Aldh3b1 – Aldehyde dehydrogenase family 3 member B1 in Rattus norvegicus

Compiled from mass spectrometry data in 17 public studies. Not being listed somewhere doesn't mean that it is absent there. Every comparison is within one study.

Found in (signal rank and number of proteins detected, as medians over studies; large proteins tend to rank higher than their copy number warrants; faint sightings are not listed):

* NR8383 macrophages [#460 of 1300 (1 study)]
* NR8383 cells [#820 of 3700 (2 studies, 470 to 1200)]
* bronchoalveolar lavage fluid [#620 of 1100 (1 study)]
* lung [#1600 of 5100 (3 studies, 1300 to 3000)]
* spleen [#1100 of 2600 (1 study)]
* cultured neuronal cells [#2400 of 6300 (1 study)]
* testis [#1800 of 2900 (1 study)]
* trigeminal ganglion [#2800 of 4800 (1 study)]
* frontal cortex [#3000 of 4800 (1 study)]
* liver [#3000 of 4900 (2 studies, 1300 to 4700)]
* glomerulus [#3600 of 6200 (1 study)]
* spinal cord [#3800 of 6700 (2 studies, 3400 to 4300)]
* hippocampus [#5500 of 8500 (2 studies, 5000 to 5900)]

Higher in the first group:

* neonatal rat ventricular myocytes in culture | Tbx18 transduction vs GFP transduction | 1.6× (n=5)

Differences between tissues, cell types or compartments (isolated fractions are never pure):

* Rattus norvegicus | liver vs brain | 2.5× higher (n=8, technical repeats)